== Proteins in blood plasma from healthy human adults, measured by data-independent acquisition ==

Blood plasma was collected from healthy adults as a baseline reference for a longitudinal study of patients admitted to hospital with acute COVID-19. Plasma proteins were digested and measured by label-free data-independent acquisition mass spectrometry without depletion of abundant proteins, so the most abundant circulating proteins dominate what can be seen.

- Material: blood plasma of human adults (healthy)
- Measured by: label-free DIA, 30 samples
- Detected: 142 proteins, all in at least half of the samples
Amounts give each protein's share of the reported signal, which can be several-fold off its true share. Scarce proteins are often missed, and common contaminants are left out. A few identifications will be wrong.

rank,symbol,name,abundance (ppm),detected in
1,ALB,Albumin,530000,30/30
2,APOA1,Apolipoprotein A-I,75000,30/30
3,TF,Serotransferrin,53000,30/30
4,C3,Complement C3,32000,30/30
5,SERPINA1,Alpha-1-antitrypsin,28000,30/30
6,A2M,Alpha-2-macroglobulin,27000,30/30
7,FGA,Fibrinogen alpha chain,24000,30/30
8,FGG,Fibrinogen gamma chain,24000,30/30
9,IGHG1,Immunoglobulin heavy constant gamma 1,23000,30/30
10,FGB,Fibrinogen beta chain,20000,30/30
11,APOB,Apolipoprotein B-100,13000,30/30
12,HP,Haptoglobin,9700,30/30
13,IGHM,Immunoglobulin heavy constant mu,8600,30/30
14,HPX,Hemopexin,8000,30/30
15,IGHA1,Immunoglobulin heavy constant alpha 1,6300,30/30
16,CP,Ceruloplasmin,6200,30/30
17,IGKC,Immunoglobulin kappa constant,6000,30/30
18,SERPINA3,Alpha-1-antichymotrypsin,5400,30/30
19,TTR,Transthyretin,5300,30/30
20,ITIH4,Inter-alpha-trypsin inhibitor heavy chain H4,4900,30/30
21,SERPING1,Plasma protease C1 inhibitor,4900,30/30
22,APOA4,Apolipoprotein A-IV,4500,30/30
23,ORM1,Alpha-1-acid glycoprotein 1,4500,30/30
24,GC,Vitamin D-binding protein,4100,30/30
25,SERPINC1,Antithrombin-III,3200,30/30
26,CLU,Clusterin,3000,30/30
27,APOC3,Apolipoprotein C-III,2900,30/30
28,CFB,Complement factor B,2900,30/30
29,APOE,Apolipoprotein E,2500,30/30
30,IGHG2,Immunoglobulin heavy constant gamma 2,2400,30/30
31,KNG1,Kininogen-1,2300,30/30
32,ITIH1,Inter-alpha-trypsin inhibitor heavy chain H1,2300,30/30
33,ITIH2,Inter-alpha-trypsin inhibitor heavy chain H2,2000,30/30
34,IGKV3-20,Immunoglobulin kappa variable 3-20,2000,30/30
35,IGKV3-11,Immunoglobulin kappa variable 3-11,1900,30/30
36,GSN,Gelsolin,1900,30/30
37,A1BG,Alpha-1B-glycoprotein,1800,30/30
38,CFH,Complement factor H,1800,30/30
39,IGHV3-23,Immunoglobulin heavy variable 3-23,1700,30/30
40,VTN,Vitronectin,1600,30/30
41,AHSG,Alpha-2-HS-glycoprotein,1600,30/30
42,APOC1,Apolipoprotein C-I,1500,30/30
43,IGKV1-5,Immunoglobulin kappa variable 1-5,1500,30/30
44,APOH,Beta-2-glycoprotein 1,1500,30/30
45,APCS,Serum amyloid P-component,1400,30/30
46,PLG,Plasminogen,1300,30/30
47,F2,Prothrombin,1300,30/30
48,SERPIND1,Heparin cofactor 2,1200,30/30
49,AGT,Angiotensinogen,1200,30/30
50,IGHV3-7,Immunoglobulin heavy variable 3-7,1100,30/30
51,FN1,Fibronectin,1100,30/30
52,ORM2,Alpha-1-acid glycoprotein 2,1100,30/30
53,C4BPA,C4b-binding protein alpha chain,1000,30/30
54,HRG,Histidine-rich glycoprotein,1000,30/30
55,C5,Complement C5,970,30/30
56,AZGP1,Zinc-alpha-2-glycoprotein,840,30/30
57,APOC2,Apolipoprotein C-II,810,30/30
58,C9,Complement component C9,800,30/30
59,AMBP,Protein AMBP,760,30/30
60,PON1,Serum paraoxonase/arylesterase 1,720,30/30
61,C1S,Complement C1s subcomponent,660,30/30
62,C4B,Complement C4-B,660,30/30
63,C4A,Complement C4-A,630,30/30
64,LRG1,Leucine-rich alpha-2-glycoprotein,610,30/30
65,APOD,Apolipoprotein D,590,30/30
66,APOA2,Apolipoprotein A-II,580,30/30
67,C7,Complement component C7,520,30/30
68,CNDP1,Beta-Ala-His dipeptidase,470,30/30
69,CFI,Complement factor I,450,30/30
70,SERPINF1,Pigment epithelium-derived factor,430,30/30
71,JCHAIN,Immunoglobulin J chain,420,30/30
72,HBB,Hemoglobin subunit beta,410,30/30
73,AFM,Afamin,380,30/30
74,IGFALS,Insulin-like growth factor-binding protein complex acid labile subunit,370,30/30
75,IGKV1D-33,Immunoglobulin kappa variable 1D-33,370,30/30
76,C8A,Complement component C8 alpha chain,370,30/30
77,CPN2,Carboxypeptidase N subunit 2,360,30/30
78,SERPINA6,Corticosteroid-binding globulin,340,30/30
79,C2,Complement C2,300,30/30
80,C6,Complement component C6,300,30/30
81,APOM,Apolipoprotein M,290,30/30
82,C1QC,Complement C1q subcomponent subunit C,270,30/30
83,IGKV1D-12,Immunoglobulin kappa variable 1D-12,260,30/30
84,SERPINF2,Alpha-2-antiplasmin,260,30/30
85,PROS1,Vitamin K-dependent protein S,260,30/30
86,HBA1,Hemoglobin subunit alpha,250,30/30
87,ITIH3,Inter-alpha-trypsin inhibitor heavy chain H3,250,30/30
88,C1R,Complement C1r subcomponent,250,30/30
89,APOL1,Apolipoprotein L1,250,30/30
90,SERPINA4,Kallistatin,240,30/30
91,SAA4,Serum amyloid A-4 protein,230,30/30
92,IGLV3-21,Immunoglobulin lambda variable 3-21,220,30/30
93,LPA,Apolipoprotein(a),210,30/30
94,KLKB1,Plasma kallikrein,200,30/30
95,C8B,Complement component C8 beta chain,200,30/30
96,SERPINA7,Thyroxine-binding globulin,200,30/30
97,LUM,Lumican,180,30/30
98,C1QB,Complement C1q subcomponent subunit B,150,30/30
99,FBLN1,Fibulin-1,130,30/30
100,RBP4,Retinol-binding protein 4,130,30/30
101,HPR,Haptoglobin-related protein,120,30/30
102,LGALS3BP,Galectin-3-binding protein,110,30/30
103,SELENOP,Selenoprotein P,110,30/30
104,FCN3,Ficolin-3,99,30/30
105,CPN1,Carboxypeptidase N catalytic chain,95,30/30
106,GPX3,Glutathione peroxidase 3,92,30/30
107,GPLD1,Phosphatidylinositol-glycan-specific phospholipase D,85,30/30
108,P0CG05,,85,30/30
109,IGLV3-19,Immunoglobulin lambda variable 3-19,66,30/30
110,CLEC3B,Tetranectin,63,30/30
111,F5,Coagulation factor V,62,30/30
112,CPB2,Carboxypeptidase B2,61,30/30
113,LBP,Lipopolysaccharide-binding protein,60,30/30
114,F13A1,Coagulation factor XIII A chain,59,30/30
115,ECM1,Extracellular matrix protein 1,58,30/30
116,BCHE,Cholinesterase,55,30/30
117,C8G,Complement component C8 gamma chain,53,30/30
118,ATRN,Attractin,51,30/30
119,F12,Coagulation factor XII,42,30/30
120,SERPINA5,Plasma serine protease inhibitor,39,30/30
121,MBL2,Mannose-binding protein C,28,30/30
122,C1RL,Complement C1r subcomponent-like protein,24,30/30
123,F11,Coagulation factor XI,21,30/30
124,F9,Coagulation factor IX,20,30/30
125,CRP,C-reactive protein,20,30/30
126,SERPINA10,Protein Z-dependent protease inhibitor,19,30/30
127,IGHV3-53,Immunoglobulin heavy variable 3-53,14,30/30
128,PGLYRP2,N-acetylmuramoyl-L-alanine amidase,14,30/30
129,HBD,Hemoglobin subunit delta,12,30/30
130,PZP,Pregnancy zone protein,10,30/30
131,ACTB/ACTG1,"Actin, cytoplasmic 1",8.9,30/30
132,TGFBI,Transforming growth factor-beta-induced protein ig-h3,7.9,30/30
133,CA2,Carbonic anhydrase 2,7.1,30/30
134,VWF,von Willebrand factor,6.4,30/30
135,SAA1,Serum amyloid A-1 protein,6.2,30/30
136,CA1,Carbonic anhydrase 1,4.3,30/30
137,S100A9,Protein S100-A9,4.3,30/30
138,CD14,Monocyte differentiation antigen CD14,2.9,30/30
139,HBG1/HBG2,Hemoglobin subunit gamma-1,2.3,30/30
140,PPBP,Platelet basic protein,2.2,30/30
141,THBS1,Thrombospondin-1,0.79,27/30
142,PRDX2,Peroxiredoxin-2,0.072,22/30

Albumin heads the list, followed by apolipoprotein A-I, transferrin, complement C3, alpha-1-antitrypsin and alpha-2-macroglobulin, the liver-secreted proteins that make up most of undepleted plasma. All three fibrinogen chains rank near the top, as expected for plasma rather than serum. Immunoglobulin constant and variable regions also rank high, consistent with circulating antibodies. Values are each protein's share of the total measured signal, not absolute concentrations.